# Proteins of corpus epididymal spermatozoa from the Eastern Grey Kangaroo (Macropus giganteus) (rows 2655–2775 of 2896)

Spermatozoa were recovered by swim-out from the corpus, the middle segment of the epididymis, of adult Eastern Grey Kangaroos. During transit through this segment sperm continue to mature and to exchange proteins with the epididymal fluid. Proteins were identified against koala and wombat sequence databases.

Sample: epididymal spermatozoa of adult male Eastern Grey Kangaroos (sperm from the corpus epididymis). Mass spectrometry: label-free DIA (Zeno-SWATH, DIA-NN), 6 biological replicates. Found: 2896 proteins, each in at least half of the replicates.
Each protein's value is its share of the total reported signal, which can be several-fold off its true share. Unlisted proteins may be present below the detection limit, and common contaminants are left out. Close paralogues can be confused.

{"rank": 2655, "symbol": "CCDC96", "protein id": "A0A6P5KPY1", "description": "Coiled-coil domain-containing protein 96", "organism": "Phascolarctos cinereus", "amount (ppm)": 24}
{"rank": 2656, "symbol": "NDFIP1", "protein id": "A0A6P5LXC2", "description": "NEDD4 family-interacting protein 1", "organism": "Phascolarctos cinereus", "amount (ppm)": 23}
{"rank": 2657, "symbol": "SPMAP1", "protein id": "A0A4X2KF38", "description": "Sperm microtubule associated protein 1", "organism": "Vombatus ursinus", "amount (ppm)": 23}
{"rank": 2658, "symbol": "PRKCD", "protein id": "A0A6P5J812", "description": "Protein kinase C delta type", "organism": "Phascolarctos cinereus", "amount (ppm)": 23}
{"rank": 2659, "symbol": "IPO7", "protein id": "A0A4X2K9T0", "description": "Importin 7", "organism": "Vombatus ursinus", "amount (ppm)": 23}
{"rank": 2660, "symbol": "DNAJC28", "protein id": "A0A4X2K667", "description": "DnaJ heat shock protein family (Hsp40) member C28", "organism": "Vombatus ursinus", "amount (ppm)": 23}
{"rank": 2661, "symbol": "MIPEP", "protein id": "A0A4X2LUI8", "description": "Mitochondrial intermediate peptidase", "organism": "Vombatus ursinus", "amount (ppm)": 23}
{"rank": 2662, "symbol": "TOR3A", "protein id": "A0A4X2KP78", "description": "Torsin-3A", "organism": "Vombatus ursinus", "amount (ppm)": 23}
{"rank": 2663, "symbol": "TMEM165", "protein id": "A0A4X2KX77", "description": "GDT1 family protein", "organism": "Vombatus ursinus", "amount (ppm)": 23}
{"rank": 2664, "symbol": "PISD", "protein id": "A0A6P5L1Z8", "description": "Phosphatidylserine decarboxylase proenzyme, mitochondrial", "organism": "Phascolarctos cinereus", "amount (ppm)": 23}
{"rank": 2665, "symbol": "EPX", "protein id": "A0A4X2L956", "description": "Eosinophil peroxidase", "organism": "Vombatus ursinus", "amount (ppm)": 23}
{"rank": 2666, "symbol": "EIF2B2", "protein id": "A0A4X2LIC3", "description": "Translation initiation factor eIF2B subunit beta", "organism": "Vombatus ursinus", "amount (ppm)": 23}
{"rank": 2667, "symbol": "ARSE", "protein id": "A0A6P5KRV3", "description": "LOW QUALITY PROTEIN: arylsulfatase E", "organism": "Phascolarctos cinereus", "amount (ppm)": 23}
{"rank": 2668, "symbol": "ANO2", "protein id": "A0A6P5L2W7", "description": "Anoctamin", "organism": "Phascolarctos cinereus", "amount (ppm)": 23}
{"rank": 2669, "symbol": "FAM114A1", "protein id": "A0A4X2K7Z7", "description": "Family with sequence similarity 114 member A1", "organism": "Vombatus ursinus", "amount (ppm)": 23}
{"rank": 2670, "symbol": "PELO", "protein id": "A0A4X2M3I0", "description": "Protein pelota homolog", "organism": "Vombatus ursinus", "amount (ppm)": 23}
{"rank": 2671, "symbol": "LOC110197543", "protein id": "A0A6P5J7T0", "description": "Inter-alpha-trypsin inhibitor heavy chain H4-like", "organism": "Phascolarctos cinereus", "amount (ppm)": 23}
{"rank": 2672, "symbol": "IQCD", "protein id": "A0A4X2K1X6", "description": "Dynein regulatory complex protein 10", "organism": "Vombatus ursinus", "amount (ppm)": 23}
{"rank": 2673, "symbol": "TMEM214", "protein id": "A0A4X2LTC3", "description": "Transmembrane protein 214", "organism": "Vombatus ursinus", "amount (ppm)": 23}
{"rank": 2674, "symbol": "NUP43", "protein id": "A0A4X2JZ48", "description": "Nucleoporin 43", "organism": "Vombatus ursinus", "amount (ppm)": 23}
{"rank": 2675, "symbol": "CARMIL1", "protein id": "A0A6P5KD86", "description": "F-actin-uncapping protein LRRC16A isoform X1", "organism": "Phascolarctos cinereus", "amount (ppm)": 23}
{"rank": 2676, "symbol": "LGALSL", "protein id": "A0A4X2L4W1", "description": "Galectin", "organism": "Vombatus ursinus", "amount (ppm)": 23}
{"rank": 2677, "symbol": "TRPV2", "protein id": "A0A4X2KBS5", "description": "Transient receptor potential cation channel subfamily V member 2", "organism": "Vombatus ursinus", "amount (ppm)": 22}
{"rank": 2678, "symbol": "LANCL2", "protein id": "A0A4X2LA10", "description": "LanC-like protein 2", "organism": "Vombatus ursinus", "amount (ppm)": 22}
{"rank": 2679, "symbol": "PNPLA7", "protein id": "A0A4X2KN45", "description": "lysophospholipase", "organism": "Vombatus ursinus", "amount (ppm)": 22}
{"rank": 2680, "symbol": "RPRD1B", "protein id": "A0A4X2L712", "description": "Regulation of nuclear pre-mRNA domain-containing protein", "organism": "Vombatus ursinus", "amount (ppm)": 22}
{"rank": 2681, "symbol": "ATAT1", "protein id": "A0A4X2JUN9", "description": "Alpha-tubulin N-acetyltransferase 1", "organism": "Vombatus ursinus", "amount (ppm)": 22}
{"rank": 2682, "symbol": "FAR2", "protein id": "A0A4X2KAP8", "description": "Fatty acyl-CoA reductase", "organism": "Vombatus ursinus", "amount (ppm)": 22}
{"rank": 2683, "symbol": "STK39", "protein id": "A0A4X2LNQ5", "description": "non-specific serine/threonine protein kinase", "organism": "Vombatus ursinus", "amount (ppm)": 22}
{"rank": 2684, "symbol": "TSSK2", "protein id": "A0A6P5L5X8", "description": "non-specific serine/threonine protein kinase", "organism": "Phascolarctos cinereus", "amount (ppm)": 22}
{"rank": 2685, "symbol": "LSM4", "protein id": "A0A6P5M217", "description": "U6 snRNA-associated Sm-like protein LSm4", "organism": "Phascolarctos cinereus", "amount (ppm)": 22}
{"rank": 2686, "symbol": "MFN2", "protein id": "A0A4X2M4Z4", "description": "Mitofusin 2", "organism": "Vombatus ursinus", "amount (ppm)": 22}
{"rank": 2687, "symbol": "EIF2B1", "protein id": "A0A4X2JZE5", "description": "Translation initiation factor eIF2B subunit alpha", "organism": "Vombatus ursinus", "amount (ppm)": 22}
{"rank": 2688, "symbol": "BRAT1", "protein id": "A0A4X2LLX8", "description": "BRCA1 associated ATM activator 1", "organism": "Vombatus ursinus", "amount (ppm)": 22}
{"rank": 2689, "symbol": "CRAT", "protein id": "A0A6P5IGS2", "description": "Carnitine O-acetyltransferase", "organism": "Phascolarctos cinereus", "amount (ppm)": 22}
{"rank": 2690, "symbol": "SEC24A", "protein id": "A0A4X2KKG4", "description": "SEC24 homolog A, COPII coat complex component", "organism": "Vombatus ursinus", "amount (ppm)": 22}
{"rank": 2691, "symbol": "CUNH1orf100", "protein id": "A0A6P5JVS6", "description": "Uncharacterized protein C1orf100 homolog", "organism": "Phascolarctos cinereus", "amount (ppm)": 22}
{"rank": 2692, "symbol": "FRZB", "protein id": "A0A4X2LFP0", "description": "Secreted frizzled-related protein 3", "organism": "Vombatus ursinus", "amount (ppm)": 22}
{"rank": 2693, "symbol": "NLRX1", "protein id": "A0A6P5K734", "description": "NLR family member X1", "organism": "Phascolarctos cinereus", "amount (ppm)": 21}
{"rank": 2694, "symbol": "LOC114029823", "protein id": "A0A4X2KJ02", "description": "Peptidase S1 domain-containing protein", "organism": "Vombatus ursinus", "amount (ppm)": 21}
{"rank": 2695, "symbol": "DPYSL5", "protein id": "A0A6P5K453", "description": "Dihydropyrimidinase-related protein 5", "organism": "Phascolarctos cinereus", "amount (ppm)": 21}
{"rank": 2696, "symbol": "TBC1D21", "protein id": "A0A4X2KWX0", "description": "TBC1 domain family member 21", "organism": "Vombatus ursinus", "amount (ppm)": 21}
{"rank": 2697, "symbol": "WFIKKN2", "protein id": "A0A4X2L2S5", "description": "WAP, Kazal, immunoglobulin, Kunitz and NTR domain-containing protein 2", "organism": "Vombatus ursinus", "amount (ppm)": 21}
{"rank": 2698, "symbol": "FAM91A1", "protein id": "A0A4X2LGY8", "description": "Family with sequence similarity 91 member A1", "organism": "Vombatus ursinus", "amount (ppm)": 21}
{"rank": 2699, "symbol": "PTCHD3", "protein id": "A0A6P5KLX5", "description": "Patched domain-containing protein 3", "organism": "Phascolarctos cinereus", "amount (ppm)": 21}
{"rank": 2700, "symbol": "VPS13A", "protein id": "A0A6P5L3B9", "description": "Vacuolar protein sorting-associated protein 13A isoform X1", "organism": "Phascolarctos cinereus", "amount (ppm)": 21}
{"rank": 2701, "symbol": "SGPL1", "protein id": "A0A4X2KWH0", "description": "Sphingosine-1-phosphate lyase 1", "organism": "Vombatus ursinus", "amount (ppm)": 21}
{"rank": 2702, "symbol": "EXOC3", "protein id": "A0A4X2LWM3", "description": "Exocyst complex component 3", "organism": "Vombatus ursinus", "amount (ppm)": 21}
{"rank": 2703, "symbol": "ATG7", "protein id": "A0A4X2KXI2", "description": "Ubiquitin-like modifier-activating enzyme ATG7", "organism": "Vombatus ursinus", "amount (ppm)": 21}
{"rank": 2704, "symbol": "B3GAT3", "protein id": "A0A4X2K0M0", "description": "Galactosylgalactosylxylosylprotein 3-beta-glucuronosyltransferase", "organism": "Vombatus ursinus", "amount (ppm)": 21}
{"rank": 2705, "symbol": "AP3M1", "protein id": "A0A4X2KZY7", "description": "AP-3 complex subunit mu-1", "organism": "Vombatus ursinus", "amount (ppm)": 21}
{"rank": 2706, "symbol": "CNN1", "protein id": "A0A4X2KWJ0", "description": "Calponin", "organism": "Vombatus ursinus", "amount (ppm)": 21}
{"rank": 2707, "symbol": "FAF2", "protein id": "A0A4X2JRM6", "description": "FAS-associated factor 2", "organism": "Vombatus ursinus", "amount (ppm)": 21}
{"rank": 2708, "symbol": "SIAE", "protein id": "A0A4X2LYI4", "description": "Sialic acid acetylesterase", "organism": "Vombatus ursinus", "amount (ppm)": 21}
{"rank": 2709, "symbol": "RPL38", "protein id": "A0A6P5LJB2", "description": "Large ribosomal subunit protein eL38", "organism": "Phascolarctos cinereus", "amount (ppm)": 21}
{"rank": 2710, "symbol": "DSP", "protein id": "A0A4X2JYW8", "description": "Desmoplakin", "organism": "Vombatus ursinus", "amount (ppm)": 20}
{"rank": 2711, "symbol": "COL1A2", "protein id": "A0A4X2M815", "description": "Collagen type I alpha 2 chain", "organism": "Vombatus ursinus", "amount (ppm)": 20}
{"rank": 2712, "symbol": "LOC110215833", "protein id": "A0A6P5LCK5", "description": "EF-hand calcium-binding domain-containing protein 11", "organism": "Phascolarctos cinereus", "amount (ppm)": 20}
{"rank": 2713, "symbol": "MARCHF1", "protein id": "A0A4X2L788", "description": "RING-type E3 ubiquitin transferase", "organism": "Vombatus ursinus", "amount (ppm)": 20}
{"rank": 2714, "symbol": "RELA", "protein id": "A0A6P5IPL5", "description": "Transcription factor p65 isoform X1", "organism": "Phascolarctos cinereus", "amount (ppm)": 20}
{"rank": 2715, "symbol": "ILK", "protein id": "A0A4X2K7M6", "description": "Scaffold protein ILK", "organism": "Vombatus ursinus", "amount (ppm)": 20}
{"rank": 2716, "symbol": "NDUFB8", "protein id": "A0A4X2K261", "description": "NADH dehydrogenase [ubiquinone] 1 beta subcomplex subunit 8, mitochondrial", "organism": "Vombatus ursinus", "amount (ppm)": 20}
{"rank": 2717, "symbol": "CFAP263", "protein id": "A0A4X2MDL1", "description": "Cilia- and flagella-associated protein 263", "organism": "Vombatus ursinus", "amount (ppm)": 20}
{"rank": 2718, "symbol": "PIN4", "protein id": "A0A4X2L4I2", "description": "Peptidyl-prolyl cis-trans isomerase", "organism": "Vombatus ursinus", "amount (ppm)": 20}
{"rank": 2719, "symbol": "CNOT1", "protein id": "A0A4X2JSB5", "description": "CCR4-NOT transcription complex subunit 1", "organism": "Vombatus ursinus", "amount (ppm)": 20}
{"rank": 2720, "symbol": "SDF4", "protein id": "A0A4X2LZ50", "description": "45 kDa calcium-binding protein", "organism": "Vombatus ursinus", "amount (ppm)": 20}
{"rank": 2721, "symbol": "GOLGA2", "protein id": "A0A6P5IJ75", "description": "Golgin subfamily A member 2", "organism": "Phascolarctos cinereus", "amount (ppm)": 20}
{"rank": 2722, "symbol": "EXOC8", "protein id": "A0A6P5LHB5", "description": "Exocyst complex component 8", "organism": "Phascolarctos cinereus", "amount (ppm)": 20}
{"rank": 2723, "symbol": "THG1L", "protein id": "A0A4X2K1V2", "description": "tRNA(His) guanylyltransferase", "organism": "Vombatus ursinus", "amount (ppm)": 20}
{"rank": 2724, "symbol": "MYBBP1A", "protein id": "A0A6P5INC5", "description": "Myb-binding protein 1A", "organism": "Phascolarctos cinereus", "amount (ppm)": 20}
{"rank": 2725, "symbol": "EIF2B5", "protein id": "A0A4X2LX84", "description": "Translation initiation factor eIF2B subunit epsilon", "organism": "Vombatus ursinus", "amount (ppm)": 20}
{"rank": 2726, "symbol": "BROX", "protein id": "A0A6P5JYP9", "description": "BRO1 domain-containing protein BROX", "organism": "Phascolarctos cinereus", "amount (ppm)": 20}
{"rank": 2727, "symbol": "RBM14", "protein id": "A0A4X2JMP3", "description": "RNA-binding protein 14", "organism": "Vombatus ursinus", "amount (ppm)": 20}
{"rank": 2728, "symbol": "COLGALT1", "protein id": "A0A4X2MEU0", "description": "procollagen galactosyltransferase", "organism": "Vombatus ursinus", "amount (ppm)": 19}
{"rank": 2729, "symbol": "MRPL1", "protein id": "A0A6P5KHT9", "description": "Large ribosomal subunit protein uL1m", "organism": "Phascolarctos cinereus", "amount (ppm)": 19}
{"rank": 2730, "symbol": "ANK1", "protein id": "A0A6P5IT13", "description": "Ankyrin-1", "organism": "Phascolarctos cinereus", "amount (ppm)": 19}
{"rank": 2731, "symbol": "INTS8", "protein id": "A0A4X2LHI5", "description": "Integrator complex subunit 8", "organism": "Vombatus ursinus", "amount (ppm)": 19}
{"rank": 2732, "symbol": "GALM", "protein id": "A0A4X2JSH1", "description": "Aldose 1-epimerase", "organism": "Vombatus ursinus", "amount (ppm)": 19}
{"rank": 2733, "symbol": "ABAT", "protein id": "A0A4X2KLZ7", "description": "4-aminobutyrate aminotransferase, mitochondrial", "organism": "Vombatus ursinus", "amount (ppm)": 19}
{"rank": 2734, "symbol": "PTCD3", "protein id": "A0A4X2KRY5", "description": "Small ribosomal subunit protein mS39", "organism": "Vombatus ursinus", "amount (ppm)": 19}
{"rank": 2735, "symbol": "HPX", "protein id": "A0A4X2K2W7", "description": "Hemopexin", "organism": "Vombatus ursinus", "amount (ppm)": 19}
{"rank": 2736, "symbol": "DGKA", "protein id": "A0A6P5KMH5", "description": "Diacylglycerol kinase", "organism": "Phascolarctos cinereus", "amount (ppm)": 19}
{"rank": 2737, "symbol": "STXBP3", "protein id": "A0A6P5LHK1", "description": "Syntaxin-binding protein 3", "organism": "Phascolarctos cinereus", "amount (ppm)": 19}
{"rank": 2738, "symbol": "CFAP54", "protein id": "A0A6P5M0T2", "description": "Cilia- and flagella-associated protein 54", "organism": "Phascolarctos cinereus", "amount (ppm)": 19}
{"rank": 2739, "symbol": "MRPL15", "protein id": "A0A6P5LST5", "description": "Large ribosomal subunit protein uL15m", "organism": "Phascolarctos cinereus", "amount (ppm)": 19}
{"rank": 2740, "symbol": "TMEM106B", "protein id": "A0A6P5LGB1", "description": "Transmembrane protein 106B", "organism": "Phascolarctos cinereus", "amount (ppm)": 19}
{"rank": 2741, "symbol": "ACAD11", "protein id": "A0A6P5KE14", "description": "Acyl-CoA dehydrogenase family member 11", "organism": "Phascolarctos cinereus", "amount (ppm)": 19}
{"rank": 2742, "symbol": "PTP4A2", "protein id": "A0A4X2JVD0", "description": "Protein tyrosine phosphatase 4A2", "organism": "Vombatus ursinus", "amount (ppm)": 18}
{"rank": 2743, "symbol": "SF3A1", "protein id": "A0A4X2KPR4", "description": "Splicing factor 3A subunit 1", "organism": "Vombatus ursinus", "amount (ppm)": 18}
{"rank": 2744, "symbol": "CCAR1", "protein id": "A0A6P5J9L2", "description": "Cell division cycle and apoptosis regulator protein 1", "organism": "Phascolarctos cinereus", "amount (ppm)": 18}
{"rank": 2745, "symbol": "SDF2L1", "protein id": "A0A6P5L6H4", "description": "LOW QUALITY PROTEIN: stromal cell-derived factor 2-like protein 1", "organism": "Phascolarctos cinereus", "amount (ppm)": 18}
{"rank": 2746, "symbol": "PTPN23", "protein id": "A0A6P5L9U4", "description": "Tyrosine-protein phosphatase non-receptor type 23", "organism": "Phascolarctos cinereus", "amount (ppm)": 18}
{"rank": 2747, "symbol": "DCAF7", "protein id": "A0A4X2KLD4", "description": "DDB1- and CUL4-associated factor 7", "organism": "Vombatus ursinus", "amount (ppm)": 18}
{"rank": 2748, "symbol": "LIG3", "protein id": "A0A6P5LTI3", "description": "DNA ligase", "organism": "Phascolarctos cinereus", "amount (ppm)": 18}
{"rank": 2749, "symbol": "NME4", "protein id": "A0A6P5M1V4", "description": "Nucleoside diphosphate kinase", "organism": "Phascolarctos cinereus", "amount (ppm)": 18}
{"rank": 2750, "symbol": "GGH", "protein id": "A0A6P5LPI0", "description": "folate gamma-glutamyl hydrolase", "organism": "Phascolarctos cinereus", "amount (ppm)": 18}
{"rank": 2751, "symbol": "LLGL2", "protein id": "A0A6P5LQC9", "description": "LLGL scribble cell polarity complex component 2", "organism": "Phascolarctos cinereus", "amount (ppm)": 18}
{"rank": 2752, "symbol": "SEMA3C", "protein id": "A0A6P5K476", "description": "Semaphorin-3C", "organism": "Phascolarctos cinereus", "amount (ppm)": 18}
{"rank": 2753, "symbol": "CIAPIN1", "protein id": "A0A6P5IGL9", "description": "Anamorsin", "organism": "Phascolarctos cinereus", "amount (ppm)": 18}
{"rank": 2754, "symbol": "CCDC39", "protein id": "A0A6P5JSX9", "description": "Coiled-coil domain-containing protein 39", "organism": "Phascolarctos cinereus", "amount (ppm)": 18}
{"rank": 2755, "symbol": "TSNAXIP1", "protein id": "A0A4X2LV74", "description": "Translin associated factor X interacting protein 1", "organism": "Vombatus ursinus", "amount (ppm)": 18}
{"rank": 2756, "symbol": "LACTB", "protein id": "A0A4X2LJC0", "description": "Serine beta-lactamase-like protein LACTB, mitochondrial", "organism": "Vombatus ursinus", "amount (ppm)": 18}
{"rank": 2757, "symbol": "EXOC7", "protein id": "A0A4X2KQ96", "description": "Exocyst complex component 7", "organism": "Vombatus ursinus", "amount (ppm)": 18}
{"rank": 2758, "symbol": "COG8", "protein id": "A0A6P5KGN2", "description": "Conserved oligomeric Golgi complex subunit 8", "organism": "Phascolarctos cinereus", "amount (ppm)": 18}
{"rank": 2759, "symbol": "GRK2", "protein id": "A0A4X2MFB5", "description": "G protein-coupled receptor kinase", "organism": "Vombatus ursinus", "amount (ppm)": 18}
{"rank": 2760, "symbol": "DOCK8", "protein id": "A0A4X2KIM5", "description": "Dedicator of cytokinesis 8", "organism": "Vombatus ursinus", "amount (ppm)": 18}
{"rank": 2761, "symbol": "MACF1", "protein id": "A0A4X2JTS9", "description": "Actin cross-linking family 7", "organism": "Vombatus ursinus", "amount (ppm)": 18}
{"rank": 2762, "symbol": "FUOM", "protein id": "A0A6P5KWW7", "description": "Fucose mutarotase", "organism": "Phascolarctos cinereus", "amount (ppm)": 18}
{"rank": 2763, "symbol": "QSOX2", "protein id": "A0A6P5JVE7", "description": "Sulfhydryl oxidase", "organism": "Phascolarctos cinereus", "amount (ppm)": 17}
{"rank": 2764, "symbol": "PPP1R21", "protein id": "A0A4X2LFH9", "description": "Protein phosphatase 1 regulatory subunit 21", "organism": "Vombatus ursinus", "amount (ppm)": 17}
{"rank": 2765, "symbol": "ARHGDIB", "protein id": "A0A4X2LM58", "description": "Rho GDP dissociation inhibitor beta", "organism": "Vombatus ursinus", "amount (ppm)": 17}
{"rank": 2766, "symbol": "IMMT", "protein id": "A0A6P5J2I9", "description": "MICOS complex subunit MIC60", "organism": "Phascolarctos cinereus", "amount (ppm)": 17}
{"rank": 2767, "symbol": "DHX29", "protein id": "A0A6P5L457", "description": "ATP-dependent RNA helicase DHX29", "organism": "Phascolarctos cinereus", "amount (ppm)": 17}
{"rank": 2768, "symbol": "YARS", "protein id": "A0A6P5K1Q4", "description": "Tyrosine--tRNA ligase", "organism": "Phascolarctos cinereus", "amount (ppm)": 17}
{"rank": 2769, "symbol": "ARPC1B", "protein id": "A0A6P5M7Q6", "description": "Actin-related protein 2/3 complex subunit", "organism": "Phascolarctos cinereus", "amount (ppm)": 17}
{"rank": 2770, "symbol": "FBLN5", "protein id": "A0A6P5LUI0", "description": "Fibulin-5", "organism": "Phascolarctos cinereus", "amount (ppm)": 17}
{"rank": 2771, "symbol": "COL14A1", "protein id": "A0A6P5IPT5", "description": "Collagen alpha-1(XIV) chain", "organism": "Phascolarctos cinereus", "amount (ppm)": 17}
{"rank": 2772, "symbol": "CHMP2B", "protein id": "A0A4X2LBY6", "description": "Charged multivesicular body protein 2B", "organism": "Vombatus ursinus", "amount (ppm)": 17}
{"rank": 2773, "symbol": "SARDH", "protein id": "A0A4X2KUX4", "description": "Sarcosine dehydrogenase, mitochondrial", "organism": "Vombatus ursinus", "amount (ppm)": 17}
{"rank": 2774, "symbol": "LRRC8A", "protein id": "A0A4X2L5H6", "description": "Volume-regulated anion channel subunit LRRC8A", "organism": "Vombatus ursinus", "amount (ppm)": 17}
{"rank": 2775, "symbol": "SRSF5", "protein id": "A0A6P5LPS3", "description": "Serine/arginine-rich splicing factor 5", "organism": "Phascolarctos cinereus", "amount (ppm)": 17}